# Nitroxoline-resistant Escherichia coli mutant M1 compared with its parent strain ATCC 25922 (1 to 247 of 494)

Mutant M1 was evolved from E. coli ATCC 25922 by prolonged growth in slowly increasing sub-inhibitory concentrations of nitroxoline, a metal-chelating quinoline antibiotic for urinary tract infections. It carries a Leu95Pro substitution in MprA (EmrR), the transcriptional repressor of the emrAB multidrug efflux operon, and other mutations acquired during adaptation. Mutant and parent were grown in Mueller-Hinton broth to early stationary phase and compared by whole-cell proteomics.

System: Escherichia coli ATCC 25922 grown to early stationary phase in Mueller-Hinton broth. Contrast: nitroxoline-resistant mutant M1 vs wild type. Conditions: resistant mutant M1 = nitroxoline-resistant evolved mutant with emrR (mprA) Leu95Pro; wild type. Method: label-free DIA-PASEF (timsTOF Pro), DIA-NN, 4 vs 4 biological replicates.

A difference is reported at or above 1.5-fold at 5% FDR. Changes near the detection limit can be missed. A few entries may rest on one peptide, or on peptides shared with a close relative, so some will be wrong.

Of 2244 proteins tested, 215 were higher and 279 lower in “resistant mutant M1” than in “wild type”.

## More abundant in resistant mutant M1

| Symbol | Accession | Description | Factor |
| --- | --- | --- | --- |
| gadC | P63235 | Glutamate/gamma-aminobutyrate antiporter | 23x |
| sgcX | P39366 | Putative aminopeptidase SgcX | 23x |
| gadB | P69910 | Glutamate decarboxylase beta | 20x |
| emrB | P0AEJ0 | Multidrug export protein EmrB | 18x |
| emrA | P27303 | Multidrug export protein EmrA | 17x |
| ulaG | P39300 | Probable L-ascorbate-6-phosphate lactonase UlaG | 13x |
| gadA | P69908 | Glutamate decarboxylase alpha | 13x |
| ftnB | P0A9A2 | Bacterial non-heme ferritin-like protein | 12x |
| yhbW | P0ADV5 | Luciferase-like monooxygenase | 11x |
| ybcY | P77460 | Putative uncharacterized protein YbcY | 9.8x |
| hdeB | P0AET2 | Acid stress chaperone HdeB | 8.6x |
| yecD | P0ADI7 | Isochorismatase family protein YecD | 8.2x |
| sbmA | P0AFY6 | Peptide antibiotic transporter SbmA | 7.7x |
| nfsA | P17117 | Oxygen-insensitive NADPH nitroreductase | 7.1x |
| hdhA | P0AET8 | 7alpha-hydroxysteroid dehydrogenase | 6.7x |
| lasT | P37005 | Uncharacterized tRNA/rRNA methyltransferase LasT | 6.5x |
| yeiR | P33030 | Zinc chaperone YeiR | 6.4x |
| deaD | P0A9P6 | ATP-dependent RNA helicase DeaD | 6.3x |
| preT | P76440 | NAD-dependent dihydropyrimidine dehydrogenase subunit PreT | 6.1x |
| yiaD | P37665 | Probable lipoprotein YiaD | 5.9x |
| idi | Q46822 | Isopentenyl-diphosphate Delta-isomerase | 5.4x |
| flu | P39180 | Antigen 43 | 5.3x |
| sdiA | P07026 | Regulatory protein SdiA | 5.2x |
| preA | P25889 | NAD-dependent dihydropyrimidine dehydrogenase subunit PreA | 5.2x |
| rimK | P0C0U4 | Ribosomal protein bS6--L-glutamate ligase | 5.1x |
| ydbK | P52647 | Probable pyruvate-flavodoxin oxidoreductase | 5.1x |
| fsr | P52067 | Fosmidomycin resistance protein | 4.5x |
| ybhB | P12994 | UPF0098 protein YbhB | 4.5x |
| yecE | P37348 | UPF0759 protein YecE | 4.3x |
| narJ | P0AF26 | Nitrate reductase molybdenum cofactor assembly chaperone NarJ | 4.3x |
| ybjN | P0AAY6 | Uncharacterized protein YbjN | 4.1x |
| nfsB | P38489 | Oxygen-insensitive NAD(P)H nitroreductase | 4.1x |
| hemB | P0ACB2 | Delta-aminolevulinic acid dehydratase | 4x |
| fhuF | P39405 | Ferric siderophore reductase | 4x |
| thiH | P30140 | 2-iminoacetate synthase | 3.9x |
| mdaB | P0AEY5 | NADPH:quinone oxidoreductase MdaB | 3.9x |
| yafV | Q47679 | Omega-amidase YafV | 3.8x |
| rlhA | P76104 | 23S rRNA 5-hydroxycytidine C2501 synthase | 3.8x |
| ycbB | P22525 | Probable L,D-transpeptidase YcbB | 3.8x |
| gudX | Q46915 | Glucarate dehydratase-related protein | 3.7x |
| vsr | P09184 | DNA mismatch endonuclease Vsr | 3.7x |
| panZ | P37613 | PanD regulatory factor | 3.6x |
| gudD | P0AES2 | Glucarate dehydratase | 3.6x |
| sad | P76149 | Succinate semialdehyde dehydrogenase [NAD(P)+] Sad | 3.6x |
| hspQ | P0AB20 | Heat shock protein HspQ | 3.6x |
| ydiH | P64476 | Uncharacterized protein YdiH | 3.5x |
| bioF | P12998 | 8-amino-7-oxononanoate synthase | 3.5x |
| flgK | P33235 | Flagellar hook-associated protein 1 | 3.4x |
| tatE | P0A843 | Sec-independent protein translocase protein TatE | 3.4x |
| degP | P0C0V0 | Periplasmic serine endoprotease DegP | 3.4x |
| pqqU | P76115 | Pyrroloquinoline quinone transporter | 3.4x |
| gshB | P04425 | Glutathione synthetase | 3.4x |
| osmC | P0C0L2 | Peroxiredoxin OsmC | 3.4x |
| ulaD | P39304 | 3-keto-L-gulonate-6-phosphate decarboxylase UlaD | 3.3x |
| ompC | P06996 | Outer membrane porin C | 3.3x |
| yjjU | P39407 | Uncharacterized protein YjjU | 3.3x |
| rcnB | P64534 | Nickel/cobalt homeostasis protein RcnB | 3.2x |
| rpoS | P13445 | RNA polymerase sigma factor RpoS | 3.2x |
| rsfS | P0AAT6 | Ribosomal silencing factor RsfS | 3.2x |
| yadG | P36879 | Uncharacterized ABC transporter ATP-binding protein YadG | 3.2x |
| baeS | P30847 | Signal transduction histidine-protein kinase BaeS | 3.2x |
| greB | P30128 | Transcription elongation factor GreB | 3x |
| insN1 | P75679 | Putative transposase InsN for insertion sequence element IS911A | 3x |
| ompX | P0A917 | Outer membrane protein X | 2.9x |
| yrbL | P64610 | Uncharacterized protein YrbL | 2.9x |
| erpA | P0ACC3 | Iron-sulfur cluster insertion protein ErpA | 2.8x |
| mdtE | P37636 | Multidrug resistance protein MdtE | 2.8x |
| yobB | P76280 | Uncharacterized protein YobB | 2.7x |
| betT | P0ABC9 | High-affinity choline transport protein | 2.7x |
| edd | P0ADF6 | Phosphogluconate dehydratase | 2.7x |
| sppA | P08395 | Protease 4 | 2.7x |
| gcvH | P0A6T9 | Glycine cleavage system H protein | 2.7x |
| poxB | P07003 | Pyruvate dehydrogenase [ubiquinone] | 2.6x |
| yjjV | P39408 | Uncharacterized metal-dependent hydrolase YjjV | 2.5x |
| dgcJ | P76237 | Probable diguanylate cyclase DgcJ | 2.5x |
| rspB | P38105 | Starvation-sensing protein RspB | 2.5x |
| chrR | P0AGE6 | Quinone reductase | 2.5x |
| lpxT | P76445 | Lipid A 1-diphosphate synthase | 2.5x |
| amiC | P63883 | N-acetylmuramoyl-L-alanine amidase AmiC | 2.4x |
| amiA | P36548 | N-acetylmuramoyl-L-alanine amidase AmiA | 2.4x |
| ulaB | P69822 | Ascorbate-specific PTS system EIIB component | 2.4x |
| slp | P37194 | Outer membrane protein Slp | 2.4x |
| tolC | P02930 | Outer membrane protein TolC | 2.4x |
| proV | P14175 | Glycine betaine/proline betaine transport system ATP-binding protein ProV | 2.4x |
| rlmH | P0A8I8 | Ribosomal RNA large subunit methyltransferase H | 2.4x |
| queD | P65870 | 6-carboxy-5,6,7,8-tetrahydropterin synthase | 2.3x |
| acrB | P31224 | Multidrug efflux pump subunit AcrB | 2.3x |
| bioD1 | P13000 | ATP-dependent dethiobiotin synthetase BioD 1 | 2.3x |
| yfaZ | P76471 | Outer membrane protein YfaZ | 2.3x |
| ybgI | P0AFP6 | GTP cyclohydrolase 1 type 2 homolog | 2.3x |
| ftsW | P0ABG4 | Probable peptidoglycan glycosyltransferase FtsW | 2.3x |
| rpmF | P0A7N4 | Large ribosomal subunit protein bL32 | 2.3x |
| zntR | P0ACS5 | HTH-type transcriptional regulator ZntR | 2.2x |
| ygiS | Q46863 | Probable deoxycholate-binding periplasmic protein YgiS | 2.2x |
| narG | P09152 | Respiratory nitrate reductase 1 alpha chain | 2.2x |
| fpr | P28861 | Flavodoxin/ferredoxin--NADP reductase | 2.2x |
| mliC | P28224 | Membrane-bound lysozyme inhibitor of C-type lysozyme | 2.2x |
| recQ | P15043 | ATP-dependent DNA helicase RecQ | 2.2x |
| ribB | P0A7J0 | 3,4-dihydroxy-2-butanone 4-phosphate synthase | 2.2x |
| mgtA | P0ABB8 | Magnesium-transporting ATPase, P-type 1 | 2.2x |
| caiA | P60584 | Crotonobetainyl-CoA reductase | 2.1x |
| ttdR | P45463 | HTH-type transcriptional activator TtdR | 2.1x |
| ydcF | P34209 | Protein YdcF | 2.1x |
| zwf | P0AC53 | Glucose-6-phosphate 1-dehydrogenase | 2.1x |
| decR | P0ACJ5 | DNA-binding transcriptional activator DecR | 2.1x |
| yieE | P0ADM8 | Uncharacterized protein YieE | 2.1x |
| yajR | P77726 | Inner membrane transport protein YajR | 2.1x |
| acrA | P0AE06 | Multidrug efflux pump subunit AcrA | 2.1x |
| selU | P33667 | tRNA 2-selenouridine synthase | 2.1x |

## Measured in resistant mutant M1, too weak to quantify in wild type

| Gene | Protein id | Description | Replicates detected |
| --- | --- | --- | --- |
| aegA | P37127 | Putative oxidoreductase AegA | 4/4 |
| bssS | P0AB33 | Biofilm regulator BssS | 4/4 |

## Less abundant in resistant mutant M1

| Gene | Protein id | Description | Factor |
| --- | --- | --- | --- |
| malE | P0AEX9 | Maltose/maltodextrin-binding periplasmic protein | 150x |
| ompF | P02931 | Outer membrane porin F | 140x |
| cstA | P15078 | Peptide transporter CstA | 70x |
| lamB | P02943 | Maltoporin | 66x |
| malM | P03841 | Maltose operon periplasmic protein | 48x |
| xylF | P37387 | D-xylose-binding periplasmic protein | 19x |
| cheY | P0AE67 | Chemotaxis protein CheY | 17x |
| gatZ | P0C8J8 | D-tagatose-1,6-bisphosphate aldolase subunit GatZ | 11x |
| trpE | P00895 | Anthranilate synthase component 1 | 10x |
| fepA | P05825 | Ferrienterobactin receptor | 10x |
| trpGD | P00904 | Bifunctional protein TrpGD | 9.7x |
| acs | P27550 | Acetyl-coenzyme A synthetase | 9.1x |
| gltJ | P0AER3 | Glutamate/aspartate import permease protein GltJ | 8x |
| mtr | P0AAD2 | Tryptophan-specific transport protein | 7.9x |
| malP | P00490 | Maltodextrin phosphorylase | 7.8x |
| gltK | P0AER5 | Glutamate/aspartate import permease protein GltK | 7.7x |
| glcG | P0AEQ1 | Protein GlcG | 7.7x |
| putP | P07117 | Sodium/proline symporter | 6.1x |
| tnaA | P0A853 | Tryptophanase | 5.9x |
| gltI | P37902 | Glutamate/aspartate import solute-binding protein | 5.8x |
| yoeA | P76356 | Protein YoeA | 5.8x |
| cycA | P0AAE0 | D-serine/D-alanine/glycine transporter | 5.7x |
| glcD | P0AEP9 | Glycolate oxidase subunit GlcD | 5.5x |
| hisJ | P0AEU0 | Histidine-binding periplasmic protein | 5.4x |
| glcB | P37330 | Malate synthase G | 5.3x |
| ompT | P09169 | Protease 7 | 5.2x |
| lrhA | P36771 | Probable HTH-type transcriptional regulator LrhA | 5.2x |
| mtlR | P0AF10 | Mannitol operon repressor | 5.2x |
| glcE | P52073 | Glycolate oxidase subunit GlcE | 5.1x |
| ydeN | P77318 | Uncharacterized sulfatase YdeN | 5x |
| lldD | P33232 | L-lactate dehydrogenase | 4.7x |
| dppA | P23847 | Dipeptide-binding protein | 4.6x |
| pqqL | P31828 | Probable zinc protease PqqL | 4.6x |
| trpC | P00909 | Tryptophan biosynthesis protein TrpCF | 4.5x |
| ymgG | Q7DFV3 | UPF0757 protein YmgG | 4.2x |
| flgM | P0AEM4 | Negative regulator of flagellin synthesis | 4.2x |
| malQ | P15977 | 4-alpha-glucanotransferase | 4x |
| dctA | P0A830 | Aerobic C4-dicarboxylate transport protein | 4x |
| entF | P11454 | Enterobactin synthase component F | 3.9x |
| mprA | P0ACR9 | Transcriptional repressor MprA | 3.8x |
| cyoA | P0ABJ1 | Cytochrome bo(3) ubiquinol oxidase subunit 2 | 3.8x |
| putA | P09546 | Bifunctional protein PutA | 3.8x |
| pabB | P05041 | Aminodeoxychorismate synthase component 1 | 3.7x |
| cyoB | P0ABI8 | Cytochrome bo(3) ubiquinol oxidase subunit 1 | 3.7x |
| ytfQ | P39325 | Galactofuranose-binding protein YtfQ | 3.7x |
| speF | P24169 | Inducible ornithine decarboxylase | 3.6x |
| ybdZ | P18393 | Enterobactin biosynthesis protein YbdZ | 3.6x |
| agp | P19926 | Glucose-1-phosphatase | 3.6x |
| fadL | P10384 | Long-chain fatty acid transport protein | 3.6x |
| trpB | P0A879 | Tryptophan synthase beta chain | 3.5x |
| treB | P36672 | PTS system trehalose-specific EIIBC component | 3.5x |
| malT | P06993 | HTH-type transcriptional regulator MalT | 3.4x |
| ydcI | P77171 | Uncharacterized HTH-type transcriptional regulator YdcI | 3.4x |
| ccp | P37197 | Cytochrome c peroxidase Ccp | 3.4x |
| sucD | P0AGE9 | Succinate--CoA ligase [ADP-forming] subunit alpha | 3.3x |
| btuB | P06129 | Vitamin B12 transporter BtuB | 3.3x |
| dadA | P0A6J5 | D-amino acid dehydrogenase | 3.3x |
| gltL | P0AAG3 | Glutamate/aspartate import ATP-binding protein GltL | 3.2x |
| nmpC | P21420 | Putative outer membrane porin protein NmpC | 3.1x |
| fumA | P0AC33 | Fumarate hydratase class I, aerobic | 3.1x |
| araF | P02924 | L-arabinose-binding periplasmic protein | 3.1x |
| dadX | P29012 | Alanine racemase, catabolic | 3x |
| trpA | P0A877 | Tryptophan synthase alpha chain | 3x |
| sucC | P0A836 | Succinate--CoA ligase [ADP-forming] subunit beta | 2.9x |
| yhiI | P37626 | Uncharacterized protein YhiI | 2.9x |
| brnQ | P0AD99 | Branched-chain amino acid permease BrnQ | 2.9x |
| uacR | Q46802 | Putative uric acid sigma-54-dependent transcriptional regulator UacR | 2.8x |
| sucB | P0AFG6 | Dihydrolipoyllysine-residue succinyltransferase component of 2-oxoglutarate dehydrogenase complex | 2.8x |
| gudP | Q46916 | Probable galactarate/D-glucarate transporter GudP | 2.8x |
| fadB | P21177 | Fatty acid oxidation complex subunit alpha | 2.7x |
| sucA | P0AFG3 | 2-oxoglutarate dehydrogenase E1 component | 2.7x |
| sdhD | P0AC44 | Succinate dehydrogenase hydrophobic membrane anchor subunit | 2.7x |
| ftnA | P0A998 | Bacterial non-heme ferritin | 2.7x |
| slyA | P0A8W2 | Transcriptional regulator SlyA | 2.7x |
| oppA | P23843 | Periplasmic oligopeptide-binding protein OppA | 2.7x |
| sixA | P76502 | Phosphohistidine phosphatase SixA | 2.6x |
| thrA | P00561 | Bifunctional aspartokinase/homoserine dehydrogenase 1 | 2.6x |
| mglA | P0AAG8 | Galactose/methyl galactoside import ATP-binding protein MglA | 2.6x |
| ilvB | P08142 | Acetolactate synthase isozyme 1 large subunit | 2.6x |
| gabD | P25526 | Succinate-semialdehyde dehydrogenase [NADP(+)] GabD | 2.5x |
| fadE | Q47146 | Acyl-coenzyme A dehydrogenase | 2.5x |
| ysgA | P56262 | Putative carboxymethylenebutenolidase | 2.5x |
| fucI | P69922 | L-fucose isomerase | 2.5x |
| nuoN | P0AFF0 | NADH-quinone oxidoreductase subunit N | 2.5x |
| rbbA | P37624 | Ribosome-associated ATPase | 2.5x |
| yncE | P76116 | Uncharacterized protein YncE | 2.5x |
| chbA | P69791 | PTS system N,N'-diacetylchitobiose-specific EIIA component | 2.5x |
| fadA | P21151 | 3-ketoacyl-CoA thiolase FadA | 2.5x |
| ilvN | P0ADF8 | Acetolactate synthase isozyme 1 small subunit | 2.5x |
| ynbE | P64448 | Outer membrane lipoprotein YnbE | 2.4x |
| fumD | P0ACX5 | Fumarase D | 2.4x |
| crl | P24251 | Sigma factor-binding protein Crl | 2.4x |
| lrp | P0ACJ0 | Leucine-responsive regulatory protein | 2.4x |
| alsB | P39265 | D-allose-binding periplasmic protein | 2.4x |
| garP | P0AA80 | Probable galactarate/D-glucarate transporter GarP | 2.4x |
| pspE | P23857 | Thiosulfate sulfurtransferase PspE | 2.4x |
| ylaC | P0AAS0 | Inner membrane protein YlaC | 2.3x |
| yciW | P76035 | Uncharacterized protein YciW | 2.3x |
| iraP | P0AAN9 | Anti-adapter protein IraP | 2.3x |
| stpA | P0ACG1 | DNA-binding protein StpA | 2.3x |
| yeiQ | P33029 | Uncharacterized oxidoreductase YeiQ | 2.3x |
| thrB | P00547 | Homoserine kinase | 2.3x |
| rbsB | P02925 | Ribose import binding protein RbsB | 2.3x |
| maeB | P76558 | NADP-dependent malic enzyme | 2.2x |
| atoC | Q06065 | Regulatory protein AtoC | 2.2x |
| rihC | P22564 | Non-specific ribonucleoside hydrolase RihC | 2.2x |
| ytfJ | P39187 | Uncharacterized protein YtfJ | 2.2x |
| dcuC | P0ABP3 | Anaerobic C4-dicarboxylate transporter DcuC | 2.2x |
| epmB | P39280 | L-lysine 2,3-aminomutase | 2.2x |
| fadI | P76503 | 3-ketoacyl-CoA thiolase FadI | 2.2x |

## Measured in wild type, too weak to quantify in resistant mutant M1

| Gene | Accession | Protein name | Replicates detected |
| --- | --- | --- | --- |
| malF | P02916 | Maltose/maltodextrin transport system permease protein MalF | 4/4 |
| smf | P30852 | Protein Smf | 4/4 |
| aer | P50466 | Aerotaxis receptor | 4/4 |
| cheB | P07330 | Protein-glutamate methylesterase/protein-glutamine glutaminase | 4/4 |
| evgA | P0ACZ4 | DNA-binding transcriptional activator EvgA | 4/4 |
| srlE | P56580 | PTS system glucitol/sorbitol-specific EIIB component | 4/4 |
| gltP | P21345 | Proton/glutamate-aspartate symporter | 4/4 |
| tsr | P02942 | Methyl-accepting chemotaxis protein I | 4/4 |
| fiu | P75780 | Catecholate siderophore receptor Fiu | 4/4 |
| evgS | P30855 | Sensor protein EvgS | 4/4 |
| malG | P68183 | Maltose/maltodextrin transport system permease protein MalG | 4/4 |
| gatC | P69831 | PTS system galactitol-specific EIIC component | 4/4 |
| fliL | P0ABX8 | Flagellar protein FliL | 4/4 |
| fliA | P0AEM6 | RNA polymerase sigma factor FliA | 4/4 |
| fliM | P06974 | Flagellar motor switch protein FliM | 4/4 |
| gatD | P0A9S3 | Galactitol 1-phosphate 5-dehydrogenase | 4/4 |
| tnaB | P23173 | Low affinity tryptophan permease | 4/4 |
| flgL | P29744 | Flagellar hook-associated protein 3 | 4/4 |
| malS | P25718 | Periplasmic alpha-amylase | 4/4 |
| gatA | P69828 | PTS system galactitol-specific EIIA component | 4/4 |
| pdeL | P21514 | Cyclic di-GMP phosphodiesterase PdeL | 4/4 |
| flgF | P75938 | Flagellar basal-body rod protein FlgF | 4/4 |
| flgB | P0ABW9 | Flagellar basal body rod protein FlgB | 4/4 |
| fliD | P24216 | Flagellar hook-associated protein 2 | 4/4 |
| oxc | P0AFI0 | Oxalyl-CoA decarboxylase | 4/4 |
| allC | P77425 | Allantoate amidohydrolase | 4/4 |

The EmrA and EmrB efflux components rise about 17- to 18-fold, together with acid-resistance proteins GadA, GadB, GadC and HdeB and the nitroreductase NfsA. The maltose/maltodextrin uptake system (MalE, LamB, MalM) and the porin OmpF fall by roughly 50- to 150-fold, and several chemotaxis proteins (CheB, Tsr, Aer) were not detected in the mutant. Because the mutant is a single evolved clone with several mutations, not every change can be traced to the mprA substitution.